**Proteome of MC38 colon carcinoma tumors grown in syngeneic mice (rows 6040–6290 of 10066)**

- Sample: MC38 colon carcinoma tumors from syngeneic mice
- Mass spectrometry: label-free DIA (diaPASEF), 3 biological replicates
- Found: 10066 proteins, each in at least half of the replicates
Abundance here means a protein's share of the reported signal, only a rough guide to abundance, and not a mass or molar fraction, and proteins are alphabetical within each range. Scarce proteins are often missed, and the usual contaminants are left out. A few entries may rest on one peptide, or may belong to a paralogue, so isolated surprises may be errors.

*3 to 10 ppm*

| Gene | Accession | Protein |
| --- | --- | --- |
| Aagab | Q8R2R3 | Alpha- and gamma-adaptin-binding protein p34 |
| Aar2 | Q9D2V5 | Protein AAR2 homolog |
| Abca2 | P41234 | ATP-binding cassette sub-family A member 2 |
| Abhd11 | Q8K4F5 | sn-1-specific diacylglycerol lipase ABHD11 |
| Abhd4 | Q8VD66 | (Lyso)-N-acylphosphatidylethanolamine lipase |
| Abi3 | Q8BYZ1 | ABI gene family member 3 |
| Acyp2 | P56375 | Acylphosphatase-2 |
| Afm | O89020 | Afamin |
| Agtrap | Q9WVK0 | Type-1 angiotensin II receptor-associated protein |
| Aktip | Q64362 | AKT-interacting protein |
| Ankrd40 | Q5SUE8 | Ankyrin repeat domain-containing protein 40 |
| Antkmt | Q501J2 | Adenine nucleotide translocase lysine N-methyltransferase |
| Antxr1 | Q9CZ52 | Anthrax toxin receptor 1 |
| Ap4b1 | Q9WV76 | AP-4 complex subunit beta-1 |
| Ap5b1 | Q3TAP4 | AP-5 complex subunit beta-1 |
| Aph1b | Q8C7N7 | Gamma-secretase subunit APH-1B |
| Apoc1 | P34928 | Apolipoprotein C-I |
| Armc5 | Q5EBP3 | Armadillo repeat-containing protein 5 |
| Atg4a | Q8C9S8 | Cysteine protease ATG4A |
| Atr | Q9JKK8 | Serine/threonine-protein kinase ATR |
| Atxn2 | O70305 | Ataxin-2 |
| Baz2b | A2AUY4 | Bromodomain adjacent to zinc finger domain protein 2B |
| Bloc1s3 | Q5U5M8 | Biogenesis of lysosome-related organelles complex 1 subunit 3 |
| Bod1l | E9Q6J5 | Biorientation of chromosomes in cell division protein 1-like 1 |
| Btd | Q8CIF4 | Biotinidase |
| Bud13 | Q8R149 | BUD13 homolog |
| C1galt1 | Q9JJ06 | Glycoprotein-N-acetylgalactosamine 3-beta-galactosyltransferase 1 |
| Casp4 | P70343 | Caspase-4 |
| Cbll1 | Q9JIY2 | E3 ubiquitin-protein ligase Hakai |
| Ccdc61 | Q3UJV1 | Centrosomal protein CCDC61 |
| Ccdc77 | Q9CZH8 | Coiled-coil domain-containing protein 77 |
| Ccnt1 | Q9QWV9 | Cyclin-T1 |
| Cd276 | Q8VE98 | CD276 antigen |
| Cdan1 | Q8CC12 | Codanin-1 |
| Cdc42ep1 | Q91W92 | Cdc42 effector protein 1 |
| Cdk5rap1 | Q8BTW8 | Mitochondrial tRNA methylthiotransferase CDK5RAP1 |
| Cdr2l | A2A6T1 | Cerebellar degeneration-related protein 2-like |
| Cenpk | Q9ESN5 | Centromere protein K |
| Chd1l | Q9CXF7 | Chromodomain-helicase-DNA-binding protein 1-like |
| Chtf8 | P0CG15 | Chromosome transmission fidelity protein 8 homolog |
| Clec5a | Q9R007 | C-type lectin domain family 5 member A |
| Cmtm4 | Q8CJ61 | CKLF-like MARVEL transmembrane domain-containing protein 4 |
| Cnnm2 | Q3TWN3 | Metal transporter CNNM2 |
| Cox7a1 | P56392 | Cytochrome c oxidase subunit 7A1, mitochondrial |
| Cyld | Q80TQ2 | Ubiquitin carboxyl-terminal hydrolase CYLD |
| Cyp27a1 | Q9DBG1 | Sterol 26-hydroxylase, mitochondrial |
| Cyth2 | P63034 | Cytohesin-2 |
| Ddah1 | Q9CWS0 | N(G),N(G)-dimethylarginine dimethylaminohydrolase 1 |
| Dennd1a | Q8K382 | DENN domain-containing protein 1A |
| Dennd2a | Q8C4S8 | DENN domain-containing protein 2A |
| Dgka | O88673 | Diacylglycerol kinase alpha |
| Dgkz | Q80UP3 | Diacylglycerol kinase zeta |
| Dmac1 | Q9CQ00 | Distal membrane-arm assembly complex protein 1 |
| Dnajb14 | Q149L6 | DnaJ homolog subfamily B member 14 |
| Dph7 | Q9CYU6 | Diphthine methyltransferase |
| Dram2 | Q9CR48 | DNA damage-regulated autophagy modulator protein 2 |
| Dusp22 | Q99N11 | Dual specificity protein phosphatase 22 |
| Ear2 | P97425 | Eosinophil cationic protein 2 |
| Ect2 | Q07139 | Protein ECT2 |
| Ell | O08856 | RNA polymerase II elongation factor ELL |
| Elovl4 | Q9EQC4 | Very long chain fatty acid elongase 4 |
| Emilin2 | Q8K482 | EMILIN-2 |
| Entpd5 | Q9WUZ9 | Ectonucleoside triphosphate diphosphohydrolase 5 |
| Ephb4 | P54761 | Ephrin type-B receptor 4 |
| Erf | P70459 | ETS domain-containing transcription factor ERF |
| Ets1 | P27577 | Protein C-ets-1 |
| F8a1 | Q00558 | 40-kDa huntingtin-associated protein |
| Faap100 | A2ACJ2 | Fanconi anemia core complex-associated protein 100 |
| Fbxo45 | Q8K3B1 | F-box/SPRY domain-containing protein 1 |
| Fdx2 | Q9CPW2 | Ferredoxin-2, mitochondrial |
| Fem1b | Q9Z2G0 | Protein fem-1 homolog B |
| Fer | P70451 | Tyrosine-protein kinase Fer |
| Fiz1 | Q9WTJ4 | Flt3-interacting zinc finger protein 1 |
| Frmd4a | Q8BIE6 | FERM domain-containing protein 4A |
| Furin | P23188 | Furin |
| Gatad1 | Q920S3 | GATA zinc finger domain-containing protein 1 |
| Gp1ba | O35930 | Platelet glycoprotein Ib alpha chain |
| Gpalpp1 | Q69ZC8 | GPALPP motifs-containing protein 1 |
| Gpc4 | P51655 | Glypican-4 |
| Gpr180 | Q8BPS4 | Integral membrane protein GPR180 |
| Gpr89 | Q8BS95 | Golgi pH regulator |
| Haus2 | Q9CQS9 | HAUS augmin-like complex subunit 2 |
| Hdhd3 | Q9CYW4 | Haloacid dehalogenase-like hydrolase domain-containing protein 3 |
| Hexim2 | Q3TVI4 | Protein HEXIM2 |
| Hipk2 | Q9QZR5 | Homeodomain-interacting protein kinase 2 |
| Hmces | Q8R1M0 | Abasic site processing protein HMCES |
| Hmg20a | Q9DC33 | High mobility group protein 20A |
| Hmg20b | Q9Z104 | SWI/SNF-related matrix-associated actin-dependent regulator of chromatin subfamily E member 1-related |
| Hsf1 | P38532 | Heat shock factor protein 1 |
| Ift43 | Q9DA69 | Intraflagellar transport protein 43 homolog |
| Igfbp7 | Q61581 | Insulin-like growth factor-binding protein 7 |
| Igkv5-48 | P01642 | Immunoglobulin kappa variable 5-48 |
| Il4i1 | O09046 | L-amino-acid oxidase |
| Incenp | Q9WU62 | Inner centromere protein |
| Ints12 | Q9D168 | Integrator complex subunit 12 |
| Irak4 | Q8R4K2 | Interleukin-1 receptor-associated kinase 4 |
| Ireb2 | Q811J3 | Iron-responsive element-binding protein 2 |
| Jak3 | Q62137 | Tyrosine-protein kinase JAK3 |
| Jam3 | Q9D8B7 | Junctional adhesion molecule C |
| Kcmf1 | Q80UY2 | E3 ubiquitin-protein ligase KCMF1 |
| Kdm1b | Q8CIG3 | Lysine-specific histone demethylase 1B |
| Klhl11 | Q8CE33 | Kelch-like protein 11 |
| Klhl25 | Q8R2P1 | Kelch-like protein 25 |
| L3mbtl3 | Q8BLB7 | Lethal(3)malignant brain tumor-like protein 3 |
| Lancl3 | Q8CD19 | LanC-like protein 3 |
| Ldlrap1 | Q8C142 | Low density lipoprotein receptor adapter protein 1 |
| Leng8 | Q8CBY3 | Leukocyte receptor cluster member 8 homolog |
| Lrrc15 | Q80X72 | Leucine-rich repeat-containing protein 15 |
| Ltbp3 | Q61810 | Latent-transforming growth factor beta-binding protein 3 |
| Ly96 | Q9JHF9 | Lymphocyte antigen 96 |
| Malt1 | Q2TBA3 | Mucosa-associated lymphoid tissue lymphoma translocation protein 1 homolog |
| Map1a | Q9QYR6 | Microtubule-associated protein 1A |
| Mapkapk3 | Q3UMW7 | MAP kinase-activated protein kinase 3 |
| Marf1 | Q8BJ34 | Meiosis regulator and mRNA stability factor 1 |
| Mcpt1 | P11034 | Mast cell protease 1 |
| Med10 | Q9CXU0 | Mediator of RNA polymerase II transcription subunit 10 |
| Med11 | Q9D8C6 | Mediator of RNA polymerase II transcription subunit 11 |
| Med9 | Q8VCS6 | Mediator of RNA polymerase II transcription subunit 9 |
| Medag | Q14BA6 | Mesenteric estrogen-dependent adipogenesis protein |
| Mepce | Q8K3A9 | 7SK snRNA methylphosphate capping enzyme |
| Met | P16056 | Hepatocyte growth factor receptor |
| Mettl5 | Q8K1A0 | rRNA N(6)-adenosine-methyltransferase METTL5 |
| Mfsd8 | Q8BH31 | Major facilitator superfamily domain-containing protein 8 |
| Mief1 | Q8BGV8 | Mitochondrial dynamics protein MID51 |
| Mkrn1 | Q9QXP6 | E3 ubiquitin-protein ligase makorin-1 |
| Mnd1 | Q8K396 | Meiotic nuclear division protein 1 homolog |
| Msrb2 | Q78J03 | Methionine-R-sulfoxide reductase B2, mitochondrial |
| Mtf2 | Q02395 | Metal-response element-binding transcription factor 2 |
| Mtmr14 | Q8VEL2 | Phosphatidylinositol-3,5-bisphosphate 3-phosphatase MTMR14 |
| Mul1 | Q8VCM5 | Mitochondrial ubiquitin ligase activator of NFKB 1 |
| Napsa | O09043 | Napsin-A |
| Natd1 | Q9DBW3 | Protein NATD1 |
| Nav1 | Q8CH77 | Neuron navigator 1 |
| Nek6 | Q9ES70 | Serine/threonine-protein kinase Nek6 |
| Nfx1 | B1AY10 | Transcriptional repressor NF-X1 |
| Nos2 | P29477 | Nitric oxide synthase, inducible |
| Nrde2 | Q80XC6 | Nuclear exosome regulator NRDE2 |
| Nsmce1 | Q9D720 | Non-structural maintenance of chromosomes element 1 homolog |
| Nudt12 | Q9DCN1 | NAD-capped RNA hydrolase NUDT12 |
| Orc2 | Q60862 | Origin recognition complex subunit 2 |
| P01680 | P01680 | Ig kappa chain V-IV region S107B |
| P2ry10 | Q8BFU7 | Putative P2Y purinoceptor 10 |
| Pank2 | Q7M753 | Pantothenate kinase 2, mitochondrial |
| Pcmtd1 | P59913 | Protein-L-isoaspartate O-methyltransferase domain-containing protein 1 |
| Pdk2 | Q9JK42 | [Pyruvate dehydrogenase (acetyl-transferring)] kinase isozyme 2, mitochondrial |
| Pdk4 | O70571 | [Pyruvate dehydrogenase (acetyl-transferring)] kinase isozyme 4, mitochondrial |
| Pdlim2 | Q8R1G6 | PDZ and LIM domain protein 2 |
| Pfkfb1 | P70266 | 6-phosphofructo-2-kinase/fructose-2,6-bisphosphatase 1 |
| Pfkfb2 | P70265 | 6-phosphofructo-2-kinase/fructose-2,6-bisphosphatase 2 |
| Pik3cd | O35904 | Phosphatidylinositol 4,5-bisphosphate 3-kinase catalytic subunit delta isoform |
| Pip4k2b | Q80XI4 | Phosphatidylinositol 5-phosphate 4-kinase type-2 beta |
| Plpp6 | Q9D4F2 | Polyisoprenoid diphosphate/phosphate phosphohydrolase PLPP6 |
| Plxna3 | P70208 | Plexin-A3 |
| Pnpla7 | A2AJ88 | Patatin-like phospholipase domain-containing protein 7 |
| Polr3d | Q91WD1 | DNA-directed RNA polymerase III subunit RPC4 |
| Ppcdc | Q8BZB2 | Phosphopantothenoylcysteine decarboxylase |
| Ppp1r14b | Q62084 | Protein phosphatase 1 regulatory subunit 14B |
| Ppp1r37 | Q8BKR5 | Protein phosphatase 1 regulatory subunit 37 |
| Prkar2b | P31324 | cAMP-dependent protein kinase type II-beta regulatory subunit |
| Prkdc | P97313 | DNA-dependent protein kinase catalytic subunit |
| Psmg4 | P0C7N9 | Proteasome assembly chaperone 4 |
| Ptgs2 | Q05769 | Prostaglandin G/H synthase 2 |
| Ptprcap | Q64697 | Protein tyrosine phosphatase receptor type C-associated protein |
| Ptprm | P28828 | Receptor-type tyrosine-protein phosphatase mu |
| Pxk | Q8BX57 | PX domain-containing protein kinase-like protein |
| Q3TTL0 | Q3TTL0 | Uncharacterized protein C3orf38 homolog |
| Q5XFZ0 | Q5XFZ0 | UPF0711 protein C18orf21 homolog |
| Q8BN57 | Q8BN57 | Protein C3orf33 homolog |
| Rab2b | P59279 | Ras-related protein Rab-2B |
| Racgap1 | Q9WVM1 | Rac GTPase-activating protein 1 |
| Rai1 | Q61818 | Retinoic acid-induced protein 1 |
| Rbbp6 | P97868 | E3 ubiquitin-protein ligase RBBP6 |
| Rbck1 | Q9WUB0 | RanBP-type and C3HC4-type zinc finger-containing protein 1 |
| Retsat | Q64FW2 | All-trans-retinol 13,14-reductase |
| Rgl3 | Q3UYI5 | Ral guanine nucleotide dissociation stimulator-like 3 |
| Rhd | Q8CF94 | Blood group Rh(D) polypeptide |
| Rhod | P97348 | Rho-related GTP-binding protein RhoD |
| Riox1 | Q9JJF3 | Ribosomal oxygenase 1 |
| Rnaseh2c | Q9CQ18 | Ribonuclease H2 subunit C |
| Rnf11 | Q9QYK7 | RING finger protein 11 |
| Rnf31 | Q924T7 | E3 ubiquitin-protein ligase RNF31 |
| Rspry1 | Q8BVR6 | RING finger and SPRY domain-containing protein 1 |
| Rxrb | P28704 | Retinoic acid receptor RXR-beta |
| Sacs | Q9JLC8 | Sacsin |
| Sardh | Q99LB7 | Sarcosine dehydrogenase, mitochondrial |
| Sclt1 | G5E861 | Sodium channel and clathrin linker 1 |
| Sdc2 | P43407 | Syndecan-2 |
| Sfswap | Q3USH5 | Splicing factor, suppressor of white-apricot homolog |
| Sft2d3 | Q9CSV6 | Vesicle transport protein SFT2C |
| Sgms1 | Q8VCQ6 | Phosphatidylcholine:ceramide cholinephosphotransferase 1 |
| Slamf9 | Q9D780 | SLAM family member 9 |
| Slc20a1 | Q61609 | Sodium-dependent phosphate transporter 1 |
| Slc25a14 | Q9Z2B2 | Brain mitochondrial carrier protein 1 |
| Slc25a16 | Q8C0K5 | Solute carrier family 25 member 16 |
| Slc25a25 | A2ASZ8 | Mitochondrial adenyl nucleotide antiporter SLC25A25 |
| Slc25a36 | Q922G0 | Solute carrier family 25 member 36 |
| Slc25a45 | Q8CFJ7 | Solute carrier family 25 member 45 |
| Slc35a2 | Q9R0M8 | UDP-galactose translocator |
| Slc35b3 | Q922Q5 | Adenosine 3'-phospho 5'-phosphosulfate transporter 2 |
| Slc41a1 | Q8BJA2 | Solute carrier family 41 member 1 |
| Slc43a3 | A2AVZ9 | Equilibrative nucleobase transporter 1 |
| Smarcal1 | Q8BJL0 | SWI/SNF-related matrix-associated actin-dependent regulator of chromatin subfamily A-like protein 1 |
| Sorbs3 | Q9R1Z8 | Vinexin |
| Srfbp1 | Q9CZ91 | Serum response factor-binding protein 1 |
| Stk11 | Q9WTK7 | Serine/threonine-protein kinase STK11 |
| Strada | Q3UUJ4 | STE20-related kinase adapter protein alpha |
| Sts | P50427 | Steryl-sulfatase |
| Stx11 | Q9D3G5 | Syntaxin-11 |
| Supt7l | Q9CZV5 | STAGA complex 65 subunit gamma |
| Synrg | Q5SV85 | Synergin gamma |
| Sys1 | Q78S06 | Protein SYS1 homolog |
| Tada3 | Q8R0L9 | Transcriptional adapter 3 |
| Ten1 | Q9D7K2 | CST complex subunit TEN1 |
| Terf2ip | Q91VL8 | Telomeric repeat-binding factor 2-interacting protein 1 |
| Thap11 | Q9JJD0 | THAP domain-containing protein 11 |
| Thsd1 | Q9JM61 | Thrombospondin type-1 domain-containing protein 1 |
| Tk2 | Q9R088 | Thymidine kinase 2, mitochondrial |
| Tle5 | P63002 | TLE family member 5 |
| Tm6sf1 | P58749 | Transmembrane 6 superfamily member 1 |
| Tmem176a | Q9DCS1 | Transmembrane protein 176A |
| Tmem186 | Q9CR76 | Transmembrane protein 186 |
| Tmem38b | Q9DAV9 | Trimeric intracellular cation channel type B |
| Tmem50a | Q9CXL1 | Transmembrane protein 50A |
| Tor2a | Q8R1J9 | Torsin-2A |
| Tpmt | O55060 | Thiopurine S-methyltransferase |
| Trit1 | Q80UN9 | tRNA dimethylallyltransferase |
| Tspan6 | O70401 | Tetraspanin-6 |
| Ttl | P38585 | Tubulin--tyrosine ligase |
| Tubgcp4 | Q9D4F8 | Gamma-tubulin complex component 4 |
| Tulp3 | O88413 | Tubby-related protein 3 |
| Twnk | Q8CIW5 | Twinkle mtDNA helicase |
| Tyms | P07607 | Thymidylate synthase |
| Ubiad1 | Q9DC60 | UbiA prenyltransferase domain-containing protein 1 |
| Ubr7 | Q8BU04 | Putative E3 ubiquitin-protein ligase UBR7 |
| Ugt1a6 | Q64435 | UDP-glucuronosyltransferase 1A6 |
| Urm1 | Q9D2P4 | Ubiquitin-related modifier 1 |
| Usp48 | Q3V0C5 | Ubiquitin carboxyl-terminal hydrolase 48 |
| Vegfa | Q00731 | Vascular endothelial growth factor A, long form |
| Vnn1 | Q9Z0K8 | Pantetheinase |
| Vsir | Q9D659 | V-type immunoglobulin domain-containing suppressor of T-cell activation |
| Wac | Q924H7 | WW domain-containing adapter protein with coiled-coil |
| Was | P70315 | Actin nucleation-promoting factor WAS |
| Wdr54 | Q9R0D8 | WD repeat-containing protein 54 |
| Whr1 | Q9JHN8 | Winged helix repair factor 1 |
| Zc3h4 | Q6ZPZ3 | Zinc finger CCCH domain-containing protein 4 |
| Zdhhc20 | Q5Y5T1 | Palmitoyltransferase ZDHHC20 |
| Zer1 | Q80ZJ6 | Protein zer-1 homolog |
| Znf346 | Q9R0B7 | Zinc finger protein 346 |
| Znf507 | Q6ZPY5 | Zinc finger protein 507 |
| Znf692 | Q3U381 | Zinc finger protein 692 |
| Znf865 | Q3U3I9 | Zinc finger protein 865 |